== Clostridioides difficile S-adenosylmethionine synthase (metK) ==

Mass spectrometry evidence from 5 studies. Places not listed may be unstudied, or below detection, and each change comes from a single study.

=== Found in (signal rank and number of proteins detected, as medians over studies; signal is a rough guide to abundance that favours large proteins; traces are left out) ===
cultured cells	#180 of 1600 (3 studies, 160 to 220)
spores	#220 of 1100 (1 study)
cultured cells (Clostridioides difficile with Agathobacter rectalis)	#290 of 1700 (1 study)

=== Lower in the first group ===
spores vs vegetative cells, in spores of Clostridioides difficile 630 vs vegetative cells of Clostridioides difficile 630 grown in culture: 5.7x (n=3)